## Il1rl1 Interleukin-1 receptor-like 1 in Mus musculus

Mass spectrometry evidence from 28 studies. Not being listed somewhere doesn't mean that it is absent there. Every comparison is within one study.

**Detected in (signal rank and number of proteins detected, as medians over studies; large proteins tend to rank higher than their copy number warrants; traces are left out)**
mast cells: rank 410 of 6600 (1 study)
peritoneal mast cells: rank 570 of 4700 (1 study)
nucleus pulposus: rank 1600 of 4300 (1 study)
tenocytes: rank 2000 of 6200 (1 study)
NIH-3T3 cells: rank 2100 of 6200 (2 studies, 1000 to 3200)
embryonic fibroblasts: rank 2300 of 6500 (13 studies, middle half 1600 to 2700)
CLU177 cells: rank 1900 of 4100 (1 study)
peritoneal exudate cells: rank 3300 of 4700 (1 study)

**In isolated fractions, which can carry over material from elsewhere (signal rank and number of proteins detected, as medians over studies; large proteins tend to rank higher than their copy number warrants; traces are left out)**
SCLC cells, extracellular vesicles: rank 73 of 2300 (1 study)
dermal fibroblasts, culture medium: rank 66 of 440 (1 study)
9091 pancreatic cancer cells, culture medium: rank 350 of 2700 (1 study)

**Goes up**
conditioned medium of lethally irradiated mouse 3T3-J2 fibroblast feeder cells; low-quality vs standard-quality feeder layer, medium at 6 h: 11x (n=3)
conditioned medium of lethally irradiated mouse 3T3-J2 fibroblast feeder cells; low-quality vs standard-quality feeder layer, medium at 16 h: 9x (n=3)
mouse C3H10T1/2 cells; Acly shRNA knockdown vs control: 1.9x (n=3)
cultured primary mouse mast cells; IL-4 vs untreated: 3x (n=4)
cultured primary mouse mast cells; IgE and IL-4 vs untreated: 3.4x (n=4)
cultured primary mouse mast cells; IL-4 and IL-33 vs untreated: 4.2x (n=4)
cultured primary mouse mast cells; IgE, IL-4 and IL-33 vs untreated: 4.1x (n=4)
mouse NIH 3T3 fibroblasts; 10% vs 1% fetal calf serum (48 h): 2x (n=3)
mouse NIH-3T3 fibroblasts; valinomycin vs vehicle: quantified only in Valinomycin (n=3)
NIH3T3 mouse fibroblast stable clones expressing human Erk1; Erk1 R84H vs wild-type Erk1, day 3: 12x (n=3)

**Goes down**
secreted proteins in concentrated culture supernatant of mouse 9091 pancreatic cancer cells; trametinib plus nintedanib (3 days) vs untreated: 15x (n=3)
secreted proteins in concentrated culture supernatant of mouse 9091 pancreatic cancer cells; trametinib plus nintedanib (7 days) vs untreated: 10x (n=3)
mouse embryonic fibroblasts and early iPSC colonies during reprogramming with Yamanaka factors; day 3 vs day 0 of reprogramming, CYLD-deficient: 2.4x (n=3)
mouse embryonic fibroblasts with wild-type eIF2α (S/S); 200 nM halofuginone (5 h) vs untreated, in eIF2α S/S cells: 2.2x (n=2)
mouse embryonic fibroblasts with non-phosphorylatable eIF2α (S51A, A/A); 200 nM halofuginone (5 h) vs untreated, in eIF2α A/A cells: 1.7x (n=2)
conditioned Opti-MEM medium (secretome) of doxycycline-induced Cas9 mouse embryonic fibroblasts; Dmxl1 and Dmxl2 double knockout vs control sgRNA: 4.4x (n=5)

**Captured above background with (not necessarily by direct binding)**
anti-CHD1 pull-downs of crosslinked chromatin from mouse prostate adenocarcinoma epithelial cells vs anti-IgG pull-downs of crosslinked chromatin from mouse prostate adenocarcinoma epithelial cells; CHD1 antibody pull-down vs IgG control pull-down: quantified only in CHD1 RIME (n=2)

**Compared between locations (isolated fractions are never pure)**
Mus musculus; sorted mast cells vs total peritoneal exudate cells: 18x higher (n=6)